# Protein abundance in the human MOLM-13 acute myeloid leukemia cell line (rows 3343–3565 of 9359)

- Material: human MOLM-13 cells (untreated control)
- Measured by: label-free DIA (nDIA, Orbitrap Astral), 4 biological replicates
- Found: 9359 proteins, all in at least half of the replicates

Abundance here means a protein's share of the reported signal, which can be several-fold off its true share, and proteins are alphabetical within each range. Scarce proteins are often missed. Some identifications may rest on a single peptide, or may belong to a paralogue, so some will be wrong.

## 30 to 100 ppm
{"symbol": "ABHD16A", "protein_id": "O95870"}
{"symbol": "ACAP2", "protein_id": "Q15057"}
{"symbol": "ACOT8", "protein_id": "O14734"}
{"symbol": "ADA", "protein_id": "P00813"}
{"symbol": "AGPAT2", "protein_id": "O15120"}
{"symbol": "AGPAT3", "protein_id": "Q9NRZ7"}
{"symbol": "AKR7L", "protein_id": "Q8NHP1"}
{"symbol": "ALDH5A1", "protein_id": "P51649"}
{"symbol": "ANAPC1", "protein_id": "Q9H1A4"}
{"symbol": "ANAPC4", "protein_id": "Q9UJX5"}
{"symbol": "ANAPC5", "protein_id": "Q9UJX4"}
{"symbol": "ANKZF1", "protein_id": "Q9H8Y5"}
{"symbol": "ARFGAP1", "protein_id": "Q8N6T3"}
{"symbol": "ARHGEF7", "protein_id": "Q14155"}
{"symbol": "ATL2", "protein_id": "Q8NHH9"}
{"symbol": "ATP6V0A2", "protein_id": "Q9Y487"}
{"symbol": "AVL9", "protein_id": "Q8NBF6"}
{"symbol": "BABAM1", "protein_id": "Q9NWV8"}
{"symbol": "BAZ1A", "protein_id": "Q9NRL2"}
{"symbol": "BCL7B", "protein_id": "Q9BQE9"}
{"symbol": "BRCC3", "protein_id": "P46736"}
{"symbol": "C1orf122", "protein_id": "Q6ZSJ8"}
{"symbol": "CCDC134", "protein_id": "Q9H6E4"}
{"symbol": "CCDC9", "protein_id": "Q9Y3X0"}
{"symbol": "CD82", "protein_id": "P27701"}
{"symbol": "CD99L2", "protein_id": "Q8TCZ2"}
{"symbol": "CDC123", "protein_id": "O75794"}
{"symbol": "CDIPT", "protein_id": "O14735"}
{"symbol": "CDK16", "protein_id": "Q00536"}
{"symbol": "CDK5", "protein_id": "Q00535"}
{"symbol": "CHD7", "protein_id": "Q9P2D1"}
{"symbol": "CHMP2A", "protein_id": "O43633"}
{"symbol": "CHMP5", "protein_id": "Q9NZZ3"}
{"symbol": "CMTM6", "protein_id": "Q9NX76"}
{"symbol": "COMMD2", "protein_id": "Q86X83"}
{"symbol": "COQ9", "protein_id": "O75208"}
{"symbol": "CREBBP", "protein_id": "Q92793"}
{"symbol": "CRK", "protein_id": "P46108"}
{"symbol": "CTDP1", "protein_id": "Q9Y5B0"}
{"symbol": "CWC22", "protein_id": "Q9HCG8"}
{"symbol": "CYTH4", "protein_id": "Q9UIA0"}
{"symbol": "DCTN5", "protein_id": "Q9BTE1"}
{"symbol": "DCUN1D1", "protein_id": "Q96GG9"}
{"symbol": "DECR2", "protein_id": "Q9NUI1"}
{"symbol": "DHRS7B", "protein_id": "Q6IAN0"}
{"symbol": "DHX37", "protein_id": "Q8IY37"}
{"symbol": "DIAPH2", "protein_id": "O60879"}
{"symbol": "DIS3L2", "protein_id": "Q8IYB7"}
{"symbol": "DMAC1", "protein_id": "Q96GE9"}
{"symbol": "DNAJC1", "protein_id": "Q96KC8"}
{"symbol": "DNAJC19", "protein_id": "Q96DA6"}
{"symbol": "DPF2", "protein_id": "Q92785"}
{"symbol": "DPH5", "protein_id": "Q9H2P9"}
{"symbol": "ECSIT", "protein_id": "Q9BQ95"}
{"symbol": "ELMOD2", "protein_id": "Q8IZ81"}
{"symbol": "EMC8", "protein_id": "O43402"}
{"symbol": "ERCC2", "protein_id": "P18074"}
{"symbol": "ERG28", "protein_id": "Q9UKR5"}
{"symbol": "ERGIC2", "protein_id": "Q96RQ1"}
{"symbol": "ETFDH", "protein_id": "Q16134"}
{"symbol": "EXOC1", "protein_id": "Q9NV70"}
{"symbol": "FAM136A", "protein_id": "Q96C01"}
{"symbol": "FASTKD2", "protein_id": "Q9NYY8"}
{"symbol": "FERMT3", "protein_id": "Q86UX7"}
{"symbol": "FNTB", "protein_id": "P49356"}
{"symbol": "FRYL", "protein_id": "O94915"}
{"symbol": "FTH1", "protein_id": "P02794"}
{"symbol": "GALE", "protein_id": "Q14376"}
{"symbol": "GDAP1", "protein_id": "Q8TB36"}
{"symbol": "GHDC", "protein_id": "Q8N2G8"}
{"symbol": "GMIP", "protein_id": "Q9P107"}
{"symbol": "GOSR1", "protein_id": "O95249"}
{"symbol": "GPHN", "protein_id": "Q9NQX3"}
{"symbol": "GRIPAP1", "protein_id": "Q4V328"}
{"symbol": "GTF3C1", "protein_id": "Q12789"}
{"symbol": "GTF3C5", "protein_id": "Q9Y5Q8"}
{"symbol": "H3-3A", "protein_id": "P84243"}
{"symbol": "HIGD1A", "protein_id": "Q9Y241"}
{"symbol": "HPF1", "protein_id": "Q9NWY4"}
{"symbol": "HSBP1", "protein_id": "O75506"}
{"symbol": "INF2", "protein_id": "Q27J81"}
{"symbol": "INTS10", "protein_id": "Q9NVR2"}
{"symbol": "INTS5", "protein_id": "Q6P9B9"}
{"symbol": "INTS9", "protein_id": "Q9NV88"}
{"symbol": "IRF2BP1", "protein_id": "Q8IU81"}
{"symbol": "IRF3", "protein_id": "Q14653"}
{"symbol": "ISCA2", "protein_id": "Q86U28"}
{"symbol": "ITPK1", "protein_id": "Q13572"}
{"symbol": "JAGN1", "protein_id": "Q8N5M9"}
{"symbol": "KGD4", "protein_id": "P82909"}
{"symbol": "KIF4A", "protein_id": "O95239"}
{"symbol": "LLPH", "protein_id": "Q9BRT6"}
{"symbol": "LRRC58", "protein_id": "Q96CX6"}
{"symbol": "LTN1", "protein_id": "O94822"}
{"symbol": "MAD1L1", "protein_id": "Q9Y6D9"}
{"symbol": "MAEA", "protein_id": "Q7L5Y9"}
{"symbol": "MAP7D1", "protein_id": "Q3KQU3"}
{"symbol": "MAPKAPK2", "protein_id": "P49137"}
{"symbol": "MBD3", "protein_id": "O95983"}
{"symbol": "MCAT", "protein_id": "Q8IVS2"}
{"symbol": "MCCC1", "protein_id": "Q96RQ3"}
{"symbol": "METTL16", "protein_id": "Q86W50"}
{"symbol": "METTL26", "protein_id": "Q96S19"}
{"symbol": "MFAP1", "protein_id": "P55081"}
{"symbol": "MFN2", "protein_id": "O95140"}
{"symbol": "MINPP1", "protein_id": "Q9UNW1"}
{"symbol": "MMP14", "protein_id": "P50281"}
{"symbol": "MMS22L", "protein_id": "Q6ZRQ5"}
{"symbol": "MOB1A", "protein_id": "Q9H8S9"}
{"symbol": "MORF4L1", "protein_id": "Q9UBU8"}
{"symbol": "MPC2", "protein_id": "O95563"}
{"symbol": "MRPL34", "protein_id": "Q9BQ48"}
{"symbol": "MRPL53", "protein_id": "Q96EL3"}
{"symbol": "MRPL57", "protein_id": "Q9BQC6"}
{"symbol": "MRPS30", "protein_id": "Q9NP92"}
{"symbol": "MRPS5", "protein_id": "P82675"}
{"symbol": "MT-CYB", "protein_id": "P00156"}
{"symbol": "MTM1", "protein_id": "Q13496"}
{"symbol": "MYO1F", "protein_id": "O00160"}
{"symbol": "MYOF", "protein_id": "Q9NZM1"}
{"symbol": "NBAS", "protein_id": "A2RRP1"}
{"symbol": "NCF4", "protein_id": "Q15080"}
{"symbol": "NDUFB5", "protein_id": "O43674"}
{"symbol": "NEK7", "protein_id": "Q8TDX7"}
{"symbol": "NMNAT1", "protein_id": "Q9HAN9"}
{"symbol": "NRF1", "protein_id": "Q16656"}
{"symbol": "NUCKS1", "protein_id": "Q9H1E3"}
{"symbol": "NUDCD3", "protein_id": "Q8IVD9"}
{"symbol": "NUDT19", "protein_id": "A8MXV4"}
{"symbol": "PECAM1", "protein_id": "P16284"}
{"symbol": "PICALM", "protein_id": "Q13492"}
{"symbol": "PLCG2", "protein_id": "P16885"}
{"symbol": "PLCH1", "protein_id": "Q4KWH8"}
{"symbol": "POGZ", "protein_id": "Q7Z3K3"}
{"symbol": "POLR3E", "protein_id": "Q9NVU0"}
{"symbol": "PPHLN1", "protein_id": "Q8NEY8"}
{"symbol": "PPIG", "protein_id": "Q13427"}
{"symbol": "PPM1F", "protein_id": "P49593"}
{"symbol": "PPP1R2", "protein_id": "P41236"}
{"symbol": "PPP1R9B", "protein_id": "Q96SB3"}
{"symbol": "PPP2R5A", "protein_id": "Q15172"}
{"symbol": "PRKAB1", "protein_id": "Q9Y478"}
{"symbol": "PRKD1", "protein_id": "Q15139"}
{"symbol": "PRMT3", "protein_id": "O60678"}
{"symbol": "PSMB9", "protein_id": "P28065"}
{"symbol": "PTPN23", "protein_id": "Q9H3S7"}
{"symbol": "RAB22A", "protein_id": "Q9UL26"}
{"symbol": "RASGRP2", "protein_id": "Q7LDG7"}
{"symbol": "RBM5", "protein_id": "P52756"}
{"symbol": "RCC1L", "protein_id": "Q96I51"}
{"symbol": "RCOR3", "protein_id": "Q9P2K3"}
{"symbol": "REEP4", "protein_id": "Q9H6H4"}
{"symbol": "REPS1", "protein_id": "Q96D71"}
{"symbol": "RETREG3", "protein_id": "Q86VR2"}
{"symbol": "RGS10", "protein_id": "O43665"}
{"symbol": "RNASEH2B", "protein_id": "Q5TBB1"}
{"symbol": "RNGTT", "protein_id": "O60942"}
{"symbol": "RPP25L", "protein_id": "Q8N5L8"}
{"symbol": "RPRD2", "protein_id": "Q5VT52"}
{"symbol": "RPTOR", "protein_id": "Q8N122"}
{"symbol": "RRAGB", "protein_id": "Q5VZM2"}
{"symbol": "RRM2B", "protein_id": "Q7LG56"}
{"symbol": "RWDD1", "protein_id": "Q9H446"}
{"symbol": "SDAD1", "protein_id": "Q9NVU7"}
{"symbol": "SDHD", "protein_id": "O14521"}
{"symbol": "SKIC2", "protein_id": "Q15477"}
{"symbol": "SLAIN2", "protein_id": "Q9P270"}
{"symbol": "SLC25A12", "protein_id": "O75746"}
{"symbol": "SLC39A14", "protein_id": "Q15043"}
{"symbol": "SMARCAD1", "protein_id": "Q9H4L7"}
{"symbol": "SMARCD3", "protein_id": "Q6STE5"}
{"symbol": "SMS", "protein_id": "P52788"}
{"symbol": "SNRNP27", "protein_id": "Q8WVK2"}
{"symbol": "SNTB2", "protein_id": "Q13425"}
{"symbol": "SORBS3", "protein_id": "O60504"}
{"symbol": "SPAG5", "protein_id": "Q96R06"}
{"symbol": "SPAG7", "protein_id": "O75391"}
{"symbol": "SPC25", "protein_id": "Q9HBM1"}
{"symbol": "SPIN1", "protein_id": "Q9Y657"}
{"symbol": "STAMBP", "protein_id": "O95630"}
{"symbol": "STARD7", "protein_id": "Q9NQZ5"}
{"symbol": "STRIP1", "protein_id": "Q5VSL9"}
{"symbol": "STRN", "protein_id": "O43815"}
{"symbol": "TBC1D10B", "protein_id": "Q4KMP7"}
{"symbol": "TBC1D24", "protein_id": "Q9ULP9"}
{"symbol": "TBC1D9", "protein_id": "Q6ZT07"}
{"symbol": "TBL1X", "protein_id": "O60907"}
{"symbol": "TDRD7", "protein_id": "Q8NHU6"}
{"symbol": "TFIP11", "protein_id": "Q9UBB9"}
{"symbol": "TGOLN2", "protein_id": "O43493"}
{"symbol": "TLE1", "protein_id": "Q04724"}
{"symbol": "TMEM11", "protein_id": "P17152"}
{"symbol": "TMEM245", "protein_id": "Q9H330"}
{"symbol": "TNFRSF10B", "protein_id": "O14763"}
{"symbol": "TOMM7", "protein_id": "Q9P0U1"}
{"symbol": "TOR1B", "protein_id": "O14657"}
{"symbol": "TP53BP1", "protein_id": "Q12888"}
{"symbol": "TXLNG", "protein_id": "Q9NUQ3"}
{"symbol": "TXNDC9", "protein_id": "O14530"}
{"symbol": "UBE2E2", "protein_id": "Q96LR5"}
{"symbol": "UBE2R2", "protein_id": "Q712K3"}
{"symbol": "UBE2S", "protein_id": "Q16763"}
{"symbol": "UBR7", "protein_id": "Q8N806"}
{"symbol": "UBXN6", "protein_id": "Q9BZV1"}
{"symbol": "UQCC2", "protein_id": "Q9BRT2"}
{"symbol": "UTP23", "protein_id": "Q9BRU9"}
{"symbol": "VPS11", "protein_id": "Q9H270"}
{"symbol": "VPS13A", "protein_id": "Q96RL7"}
{"symbol": "VPS37A", "protein_id": "Q8NEZ2"}
{"symbol": "VPS45", "protein_id": "Q9NRW7"}
{"symbol": "WASHC4", "protein_id": "Q2M389"}
{"symbol": "WDFY1", "protein_id": "Q8IWB7"}
{"symbol": "WDR6", "protein_id": "Q9NNW5"}
{"symbol": "WNK3", "protein_id": "Q9BYP7"}
{"symbol": "XAB2", "protein_id": "Q9HCS7"}
{"symbol": "XRN1", "protein_id": "Q8IZH2"}
{"symbol": "YIF1A", "protein_id": "O95070"}
{"symbol": "YIPF3", "protein_id": "Q9GZM5"}
{"symbol": "YIPF4", "protein_id": "Q9BSR8"}
{"symbol": "ZC3H4", "protein_id": "Q9UPT8"}
{"symbol": "ZC3H7B", "protein_id": "Q9UGR2"}
{"symbol": "ZMYND8", "protein_id": "Q9ULU4"}
{"symbol": "ZNF593", "protein_id": "O00488"}